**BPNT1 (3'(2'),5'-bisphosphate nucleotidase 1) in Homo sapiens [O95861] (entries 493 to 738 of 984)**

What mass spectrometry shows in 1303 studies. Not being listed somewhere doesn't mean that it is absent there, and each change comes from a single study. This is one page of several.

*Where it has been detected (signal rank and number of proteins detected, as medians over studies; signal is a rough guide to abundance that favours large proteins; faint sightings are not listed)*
- HSB-2 cells  #1400 of 3300 (1 study)
- dentate gyrus  #1700 of 4900 (1 study)
- BJ-5ta cells  #2000 of 6400 (1 study)
- NCI-H660 cells  #2400 of 9500 (1 study)
- osteoblasts  #2100 of 7100 (1 study)
- activated CD4+ T cells  #1500 of 3400 (1 study)
- PeTa cells  #1500 of 3700 (1 study)
- epithelium overlying fibroblastic foci  #1300 of 2500 (1 study)
- peripheral blood leukemia cells  #1900 of 5600 (3 studies, 1800 to 2600)
- UPMM2 cells  #1400 of 3000 (1 study)
- hippocampus  #1600 of 4200 (3 studies, 950 to 2000)
- CD8+ T cell clones  #1300 of 2800 (1 study)
- PNT1A cells  #1800 of 5300 (1 study)
- NUGC-4 cells  #1200 of 2300 (1 study)
- DLD-1 cells  #1700 of 4200 (8 studies, middle half 1200 to 1900)
- WPMY-1 cells  #1400 of 3100 (1 study)
- A549 cells (Homo sapiens with Influenza B virus)  #1900 of 5300 (1 study)
- AC16 cells  #2000 of 6500 (2 studies, 1900 to 2200)
- CD8+ CAR-T cells  #2000 of 6400 (1 study)
- prostate tumor orthograft (Homo sapiens with Mus musculus)  #1400 of 3000 (1 study)
- monocyte-derived mature dendritic cells (Homo sapiens with Human alphaherpesvirus 2)  #1600 of 3900 (1 study)
- UM-UC-3 cells  #1800 of 5200 (1 study)
- 451Lu cells  #1600 of 4000 (1 study)
- distal colon  #1000 of 1600 (1 study)
- skin fibroblasts  #1600 of 3900 (8 studies, middle half 1300 to 1800)
- EA.hy926 cells  #2300 of 7900 (2 studies, 1900 to 2600)
- LGG275 astrocytoma cells  #1900 of 5300 (1 study)
- MDA-MB-436 cells  #1000 of 1600 (1 study)
- urine  #1200 of 2300 (1 study)
- interventricular septum  #1900 of 5400 (1 study)
- U-87 MG cells  #2200 of 7400 (3 studies, 1400 to 3900)
- acute myeloid leukemia cells  #1700 of 4300 (1 study)
- iPSC-derived myoblasts  #2000 of 5700 (1 study)
- cultured adipocytes  #2000 of 6000 (1 study)
- brain microvascular endothelial cells  #1800 of 4900 (5 studies, 1600 to 2500)
- skull bone marrow  #1700 of 4300 (1 study)
- amniotic fluid  #1100 of 1700 (2 studies, 940 to 1200)
- RPTEC/TERT1 cells  #1500 of 3300 (2 studies, 1200 to 1800)
- colon cancer cells  #2000 of 6100 (1 study)
- esophagus  #2000 of 5900 (2 studies, 1500 to 2500)
- A549-ACE2 cells  #2000 of 5700 (3 studies, 1300 to 2600)
- glomerulus  #1100 of 1900 (3 studies, 1100 to 1300)
- epithelial cells  #1400 of 2900 (1 study)
- embryonic stem cells  #2400 of 8100 (4 studies, 1100 to 4200)
- MNT-1 cells  #2000 of 5800 (2 studies, 1600 to 2400)
- left ventricle myocardium  #1400 of 2700 (2 studies, 960 to 1800)
- thyroid  #1100 of 1900 (1 study)
- appendix  #1200 of 2000 (1 study)
- olfactory mucosa  #1500 of 3300 (1 study)
- CD4+ T cells  #1900 of 5200 (4 studies, 1100 to 4500)
- dermal fibroblasts  #2000 of 5700 (6 studies, 1500 to 3400)
- infrarenal aorta  #1300 of 2300 (1 study)
- bone marrow mesenchymal progenitor cells  #1600 of 3500 (1 study)
- neural progenitor cells  #2100 of 6500 (4 studies, 1400 to 3200)
- circulating osteoprogenitor cells  #1400 of 2900 (1 study)
- skin  #1600 of 3600 (8 studies, middle half 1400 to 1900)
- foreskin fibroblasts  #1900 of 5100 (2 studies, 1800 to 2000)
- prefrontal cortex  #2500 of 8500 (1 study)
- vertebra bone marrow  #2000 of 5400 (1 study)
- cerebral organoids  #2100 of 6100 (7 studies, 870 to 2700)
- PLB-985 cells  #2100 of 5900 (1 study)
- WM-266-4 cells  #1300 of 2500 (1 study)
- VCaP cells  #2100 of 6300 (2 studies, 1800 to 2400)
- AML blasts  #2000 of 5800 (2 studies, 1800 to 2300)
- OE33 cells  #1800 of 4600 (2 studies, 980 to 2600)
- dermal microvascular endothelial cells  #2200 of 6700 (2 studies, 1800 to 2600)
- EOL-1 cells  #2100 of 5900 (1 study)
- visceral adipose tissue  #1200 of 2000 (2 studies, 1000 to 1400)
- umbilical cord blood  #1300 of 2200 (1 study)
- NB4 cells  #1900 of 4900 (2 studies, 1600 to 2200)
- OCI-AML5 cells  #2100 of 5900 (1 study)
- NCI-H1568 cells  #2300 of 7200 (1 study)
- umbilical vein endothelial cells  #2000 of 5600 (4 studies, 1300 to 3100)
- HepaRG cells  #1300 of 2200 (3 studies, 1200 to 1300)
- HEL cells  #2000 of 5500 (1 study)
- pelvis bone marrow  #2000 of 5500 (1 study)
- HT-1080 cells  #1900 of 5000 (5 studies, 1400 to 2300)
- BT40 cells  #1900 of 4600 (1 study)
- colon submucosa/wall  #1500 of 3000 (1 study)
- right atrial appendage  #1700 of 3900 (1 study)
- pancreatic stroma  #2000 of 5300 (1 study)
- kidney organoids  #1700 of 3800 (2 studies, 1500 to 1900)
- neutrophils  #1500 of 3100 (4 studies, 530 to 2000)
- JJN-3 cells  #2600 of 8400 (1 study)
- entorhinal cortex  #1900 of 4800 (1 study)
- 2-cell embryo  #2200 of 6100 (1 study)
- HaCaT cells (Homo sapiens with Human alphaherpesvirus 1)  #2100 of 5800 (1 study)
- IGROV1 cells  #2000 of 5200 (1 study)
- CD4+ CAR-T cells  #2000 of 5100 (1 study)
- frontal cortex  #1700 of 3700 (5 studies, 1100 to 2500)
- MKN cells  #1300 of 2200 (1 study)
- A549-ACE2 cells (Homo sapiens with Severe acute respiratory syndrome-related coronavirus)  #2100 of 5700 (1 study)
- HFF-1 cells (Homo sapiens with Monkeypox virus)  #1500 of 3000 (1 study)
- skin mast cells  #1500 of 2900 (1 study)
- transplanted colon organoids  #1900 of 4700 (1 study)
- giant cell tumor of bone cells  #2400 of 7000 (1 study)
- adipose tissue mast cells  #1500 of 3000 (1 study)
- A549-ACE2 cells (Homo sapiens with Severe acute respiratory syndrome coronavirus 2)  #2100 of 5700 (3 studies, 1300 to 2500)
- CHLA-266 cells  #1500 of 2700 (1 study)
- meningioma  #1300 of 2100 (1 study)
- brown adipocytes  #1600 of 3100 (1 study)
- medulla oblongata  #1500 of 2900 (1 study)
- UPMM3 cells  #1600 of 3200 (1 study)
- U251 cells  #2100 of 5400 (3 studies, 1600 to 2800)
- SKOV3-IP1 cells  #2200 of 6300 (1 study)
- mature monocyte-derived dendritic cells (Homo sapiens with human herpesvirus 2)  #1800 of 3800 (1 study)
- UT-7 cells  #2200 of 5900 (1 study)
- PC-3 and PC-3M cells  #1500 of 2600 (1 study)
- astrocytes (Homo sapiens with Severe acute respiratory syndrome coronavirus 2)  #2100 of 5600 (1 study)
- CA1 region of hippocampus  #2100 of 5300 (1 study)
- alveolar type 2 epithelial cells  #1500 of 2600 (1 study)
- SF188 cells  #1500 of 2800 (1 study)
- pancreatic tumor stroma  #1300 of 1900 (1 study)
- conventional CD4+ T cells  #1600 of 3000 (1 study)
- left atrial appendage  #1400 of 2200 (1 study)
- high-grade glioma  #2000 of 4600 (1 study)
- intestine  #1400 of 2400 (2 studies, 1000 to 1800)
- teratoma  #1700 of 3400 (1 study)
- iPSC-derived astrocytes  #2400 of 6800 (4 studies, 1800 to 2600)
- fibroblastic foci  #1500 of 2700 (1 study)
- HD-MB03 cells  #1900 of 4300 (2 studies, 1900 to 2000)
- GAMG cells  #2400 of 7000 (2 studies, 2100 to 2700)
- myospheres  #1400 of 2500 (1 study)
- skeletal muscle  #1900 of 4200 (5 studies, 1700 to 3000)
- hepatic progenitor cells  #1700 of 3400 (1 study)
- RCC4 cells  #2300 of 6300 (1 study)
- differentiated neurons  #1700 of 3200 (1 study)
- embryoid bodies  #2500 of 7200 (1 study)
- CHME3 cells  #1800 of 3800 (1 study)
- 143B cells  #2000 of 4500 (1 study)
- NCI-H929 cells  #2700 of 8500 (1 study)
- astrocytes (Homo sapiens with Human immunodeficiency virus 1 with Severe acute respiratory syndrome coronavirus 2)  #2200 of 5600 (1 study)
- KCNR cells  #2700 of 8700 (1 study)
- blastocyst  #2200 of 5800 (1 study)
- Expi293F cells  #1700 of 3400 (1 study)
- DKFZ-BT40 cells  #2200 of 5600 (1 study)
- neuroepithelial stem cells  #1700 of 3200 (1 study)
- DKFZ-BT66 cells  #2200 of 5700 (1 study)
- neural stem cells  #2700 of 8400 (2 studies, 2600 to 2800)
- COR-L24 cells  #2700 of 8500 (1 study)
- HFE145 cells  #1500 of 2400 (1 study)
- H1944 cells  #1500 of 2700 (1 study)
- glioblastoma tumor  #1700 of 3100 (1 study)
- soleus muscle  #2100 of 4700 (2 studies, 1700 to 2400)
- regulatory T cells  #1700 of 3100 (1 study)
- HAP1 cells  #2500 of 7100 (11 studies, middle half 1800 to 3000)
- premotor cortex  #1800 of 3700 (1 study)
- exocrine pancreas  #2300 of 5800 (2 studies, 2100 to 2600)
- bone marrow mesenchymal stem cells  #1900 of 4000 (3 studies, 1200 to 2400)
- U937 cells  #2200 of 5400 (6 studies, 1500 to 2900)
- intermediate monocytes  #1900 of 4100 (1 study)
- iris  #1600 of 2800 (1 study)
- PL45 cells  #1500 of 2500 (1 study)
- valve interstitial cells  #2700 of 7600 (1 study)
- granulosa cells  #1900 of 4000 (4 studies, 1200 to 2100)
- hematopoietic stem cells  #1800 of 3500 (1 study)
- cortical plate  #1600 of 2600 (1 study)
- subcutaneous adipose tissue  #2100 of 4800 (2 studies, 1900 to 2400)
- ML-2 cells  #2400 of 5800 (1 study)
- dermal lymphatic endothelial cells  #2100 of 4600 (1 study)
- gingival crevicular fluid (Homo sapiens with microbial community)  #1500 of 2500 (1 study)
- astrocytes  #2000 of 4000 (3 studies, 990 to 2400)
- HFF-1 cells (Homo sapiens with Human betaherpesvirus 5)  #2200 of 5100 (1 study)
- induced pluripotent stem cells  #2700 of 7500 (14 studies, middle half 2300 to 3200)
- intrahepatic cholangiocarcinoma cell lines  #1600 of 2700 (1 study)
- synovial membrane  #2600 of 7000 (1 study)
- H1688 cells  #1500 of 2200 (1 study)
- LUHMES cells  #2200 of 4700 (2 studies, 1500 to 2800)
- cardiac microtissue  #1800 of 3300 (1 study)
- HEK293A cells  #2100 of 4400 (1 study)
- TEX cells  #2600 of 6800 (1 study)
- podocytes  #1600 of 2700 (2 studies, 1500 to 1700)
- MAST109 cells  #3000 of 8700 (1 study)
- mitral valve  #1700 of 3000 (1 study)
- brain organoids (Homo sapiens with Oropouche virus)  #2300 of 5200 (1 study)
- MKN45 cells  #1600 of 2400 (1 study)
- ChiPS4 cells  #2000 of 3900 (1 study)
- SNU-387 cells  #2500 of 6300 (2 studies, 2300 to 2800)
- THP-1 cells (Homo sapiens with Mycobacterium marinum)  #1800 of 3100 (1 study)
- Kasumi-1 cells  #2100 of 4500 (3 studies, 1300 to 2500)
- KM12 cells  #2400 of 5500 (2 studies, 1100 to 3600)
- HCT-15 cells  #2500 of 5900 (2 studies, 1500 to 3500)
- trigeminal ganglion  #1500 of 2300 (1 study)
- adrenal medulla  #1600 of 2400 (1 study)
- SQ20B cells  #1800 of 3200 (1 study)
- tumor-associated macrophages  #2200 of 4700 (2 studies, 1600 to 2800)
- BeWo b30 cells  #2000 of 4000 (1 study)
- temporal cortex  #2200 of 4800 (2 studies, 2000 to 2500)
- cytotrophoblast progenitor cells  #1700 of 2900 (1 study)
- metastatic pancreatic ductal adenocarcinoma tumor  #2700 of 7000 (1 study)
- OV231 cells  #2700 of 7200 (1 study)
- KGN cells  #2100 of 4100 (3 studies, 1600 to 3100)
- iPSC-derived macrophages  #2200 of 4500 (4 studies, 1500 to 3000)
- adipocytes  #2000 of 3700 (2 studies, 980 to 3000)
- iPSC-derived podocytes  #1900 of 3400 (1 study)
- motor cortex  #1800 of 3000 (1 study)
- ReN-derived astrocytes  #1600 of 2300 (1 study)
- craniopharyngioma  #2000 of 3600 (1 study)
- stem cell-derived islets  #2300 of 4700 (1 study)
- iPSC-derived midbrain progenitor cells  #2700 of 6700 (1 study)
- oral squamous cell carcinoma  #2200 of 4600 (1 study)
- cholangiocytes  #2900 of 7500 (1 study)
- macrophages  #2000 of 3600 (2 studies, 1900 to 2100)
- A431/CCKBR cells  #2000 of 3500 (1 study)
- SK-OV-3 cells  #2200 of 4400 (4 studies, 1900 to 2500)
- hepatocyte-like cells  #1900 of 3300 (1 study)
- NCI-H1650 cells  #1900 of 3300 (1 study)
- middle temporal gyrus  #1900 of 3200 (1 study)
- peripheral blood AML blasts  #2500 of 5500 (1 study)
- liver sinusoidal endothelial cells  #2800 of 6800 (1 study)
- SU.86.86 cells  #3000 of 7900 (1 study)
- OMM2.3 cells  #2000 of 3300 (1 study)
- naive pluripotent stem cells  #2200 of 4300 (1 study)
- proximal tubular epithelial cells  #2700 of 6400 (1 study)
- ventricular zone  #1700 of 2600 (1 study)
- tumor pericytes  #2600 of 5600 (1 study)
- Mast97 cells  #3200 of 8700 (1 study)
- epidermis  #1800 of 2600 (1 study)
- sputum  #1800 of 2600 (1 study)
- olfactory neuroepithelial cells  #1900 of 2900 (1 study)
- induced hepatocytes  #2700 of 5900 (1 study)
- occipital cortex  #2200 of 3800 (1 study)
- Purkinje cells  #2000 of 3400 (1 study)
- temporal artery  #2300 of 4200 (1 study)
- NCH82 cells  #1800 of 2600 (1 study)
- skull  #2500 of 5100 (1 study)
- iPSC-derived cardiomyocytes  #2800 of 6100 (6 studies, 1000 to 4300)
- MUTZ-3 cells  #2300 of 4200 (1 study)
- brainstem organoids  #2000 of 3000 (1 study)
- hepatic stellate cells  #2900 of 6400 (1 study)
- 1BR3-hTERT cells  #3100 of 7400 (1 study)
- 2102Ep cells  #2100 of 3200 (1 study)
- perirhinal cortex  #2500 of 4900 (1 study)
- sensorimotor cortex  #2100 of 3200 (1 study)
- BxPC-3 cells  #2100 of 3400 (2 studies)
- carotid atherosclerotic plaque  #2400 of 4400 (1 study)
- occipital artery  #2400 of 4200 (1 study)
- H1975 cells  #2000 of 3000 (1 study)
- vertebra  #2800 of 5700 (1 study)
- KBM-7 cells  #3200 of 7500 (1 study)
- iPSC-derived cardiac cells  #3100 of 6800 (1 study)
- imBMEP-A cells  #2200 of 3500 (1 study)
- GSC456 glioblastoma stem cells  #3100 of 7000 (1 study)
- adipose-derived stem cells  #2100 of 3100 (1 study)
- frontal lobe  #2000 of 2900 (1 study)
- A549 cells (Homo sapiens with Human adenovirus C serotype 5)  #2800 of 5600 (1 study)